**Proteins co-purifying with HA-tagged PfRh5 prodomain from Plasmodium falciparum schizonts, without crosslinking**

PfRh5 is a merozoite invasion ligand that binds basigin on red cells. It is held on the merozoite surface by the five-member PCRCR complex and is normally cleaved by the aspartic protease plasmepsin X, which removes its N-terminal prodomain. Parasites carrying an HA tag on the Rh5 prodomain were grown to schizonts with WM382, a plasmepsin IX/X inhibitor that keeps the prodomain attached. After saponin lysis, anti-HA immunoprecipitates were compared with those from untagged parental 3D7 parasites handled the same way.

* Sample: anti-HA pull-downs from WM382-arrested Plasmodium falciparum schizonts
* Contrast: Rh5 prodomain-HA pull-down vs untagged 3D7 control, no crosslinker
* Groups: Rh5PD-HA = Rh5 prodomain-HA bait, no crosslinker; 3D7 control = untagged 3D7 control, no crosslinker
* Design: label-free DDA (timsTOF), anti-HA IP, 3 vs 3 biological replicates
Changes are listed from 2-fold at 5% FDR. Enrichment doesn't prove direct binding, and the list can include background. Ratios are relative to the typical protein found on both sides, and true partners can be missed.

Of 500 proteins compared, 20 were enriched.

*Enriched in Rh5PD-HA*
Gene name,Name,Fold change
RIPR,Rh5-interacting protein,7100x
RH5,Reticulocyte-binding protein homolog 5,440x
CyRPA,Cysteine-rich protective antigen,67x
eba-181,Erythrocyte binding antigen-181,7.6x
PF11_0302,Parasitophorous vacuolar protein 1,5.5x
PDI-14,Protein disulfide-isomerase,3.6x
MSP9,Merozoite surface protein 9,3.2x
PFI0875w,Heat shock protein 70,3.2x
PF14_0732,PRESAN domain-containing protein,2.2x
PF14_0344,Translocon component PTEX150,2x

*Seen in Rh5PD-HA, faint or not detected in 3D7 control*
Gene name,Description,Replicates detected
PFL0405w,U3 small nucleolar RNA-associated protein 20 domain-containing protein,3/3
PF11_0342,Erythrocyte membrane protein pfemp3,3/3
P113,Surface protein P113,3/3
PFB0190c,"Sel1 repeat-containing protein, putative",3/3
PF11_0509,Ring-infected erythrocyte surface antigen,3/3
PF10_0281,Merozoite TRAP-like protein,3/3
RESA,Ring-infected erythrocyte surface antigen,3/3
PFL0870w,Thrombospondin-related apical membrane protein,3/3
eba-175,Erythrocyte binding antigen-175,3/3
eba-140,Erythrocyte binding antigen-140,3/3

Rh5 itself and its partners in the PCRCR complex, Ripr and CyRPA, are the most strongly enriched proteins, and PTRAMP is detected only with the tagged bait. P113 and a Sel1 repeat protein also co-purify with the bait. Several other invasion proteins, such as EBA-175 and EBA-140, appear as well.